Cell division cycle 73 (CDC73), Chlorocebus sabaeus

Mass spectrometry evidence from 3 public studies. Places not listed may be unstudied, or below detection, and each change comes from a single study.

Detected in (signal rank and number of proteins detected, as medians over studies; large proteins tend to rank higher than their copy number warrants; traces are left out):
  COS-7 cells; rank 2000 of 7900 (1 study)
  Vero E6 cells; rank 2200 of 6100 (1 study)
  Vero E6 cells (Chlorocebus sabaeus with Severe acute respiratory syndrome coronavirus 2); rank 2300 of 5300 (2 studies, 2200 to 2300)